Tyrosine-protein kinase STYK1 (STYK1) in Homo sapiens

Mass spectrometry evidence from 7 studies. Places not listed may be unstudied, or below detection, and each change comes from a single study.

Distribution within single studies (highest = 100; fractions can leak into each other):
BT-20 cells 100, HCC38 cells 73, HCC1419 cells 71, SUM149PT cells 67, down to MDA-MB-157 cells 28

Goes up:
auxin-induced UPF1 depletion (6 h) vs DMSO — human HCT116 cells with auxin-inducible degron-tagged UPF1 — 1.9× (n=4)
auxin-induced UPF1 depletion (15 h) vs DMSO — human HCT116 cells with auxin-inducible degron-tagged UPF1 — 1.8× (n=5)
auxin-induced UPF1 depletion (18 h) vs DMSO — human HCT116 cells with auxin-inducible degron-tagged UPF1 — 2.5× (n=5)
auxin-induced UPF1 depletion (24 h) vs DMSO — human HCT116 cells with auxin-inducible degron-tagged UPF1 — 1.9× (n=4)
apical-out suspension culture vs Matrigel culture, both in differentiation medium for 6 days — human jejunal enteroids derived from adult stem cells — quantified only in Apical-out enteroids (n=4)
hypoxia vs normoxia, both at pH 7.4 — human SW1222 colorectal cancer cells — 2.8× (n=3)
hypoxia vs normoxia, both at pH 6.4 — human SW1222 colorectal cancer cells — 2.6× (n=3)

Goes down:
SARS-CoV-2 infection (24 h) vs mock — human Calu-3 cells — 1.8× (n=3)
IFN-γ (48 h) vs no IFN-γ, both with PTP4A1 siRNA — human NCI-H1944 lung adenocarcinoma cells — 1.5× (n=3)
5 uM brequinar (7 days) vs DMSO — human PaTu-8902 pancreatic cancer cells — 1.5× (n=3)